== SPAC3A11.13 Probable prefoldin subunit 6 in Schizosaccharomyces pombe ==

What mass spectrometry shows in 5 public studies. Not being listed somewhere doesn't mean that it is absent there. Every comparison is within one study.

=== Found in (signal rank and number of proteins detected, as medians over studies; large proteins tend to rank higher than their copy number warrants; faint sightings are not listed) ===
- cultured cells | no. 1600 of 2400 (3 studies, 900 to 1600)

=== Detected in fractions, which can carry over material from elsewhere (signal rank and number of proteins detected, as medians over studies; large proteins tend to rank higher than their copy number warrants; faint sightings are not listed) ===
- cultured cells, culture medium | no. 500 of 2800 (1 study)

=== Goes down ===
- fission yeast p41-nmt1:slp1 cells grown in EMM | thiamine (6 h, slp1 repression) vs 0 h | 1.6× (n=4)
- Schizosaccharomyces pombe whole-cell lysates | phosphate-free medium for 24 h vs before starvation | 1.5×
- culture medium of Schizosaccharomyces pombe cells grown in defined synthetic medium for 12 h | phosphate starvation for 12 h vs phosphate-replete medium | 2.5× (n=3)